Peptidase S1 domain-containing protein (Dmel\CG18180) in Drosophila melanogaster

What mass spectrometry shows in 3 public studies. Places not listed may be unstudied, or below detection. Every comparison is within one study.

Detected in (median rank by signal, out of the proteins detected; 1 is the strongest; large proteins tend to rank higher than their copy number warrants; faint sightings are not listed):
* larva | rank 590 of 5100 (2 studies, 410 to 760)
* prepupa | rank 4600 of 6900 (1 study)

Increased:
* whole third instar Drosophila melanogaster larvae; heterozygous dilp1 mutation vs mtDNA mutator alone: 2-fold (n=4)

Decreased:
* dissected guts of adult male Drosophila melanogaster; P. entomophila infection (6 h) vs uninfected: 2.9-fold (n=5)
* dissected guts of adult male Drosophila melanogaster; P. entomophila infection (16 h) vs uninfected: 6.1-fold (n=5)
* dissected guts of adult female Drosophila melanogaster; P. entomophila infection (16 h) vs uninfected: 10-fold (n=5)
* Drosophila melanogaster prepupae; Lsp2 knockdown vs control: 1.6-fold (n=6)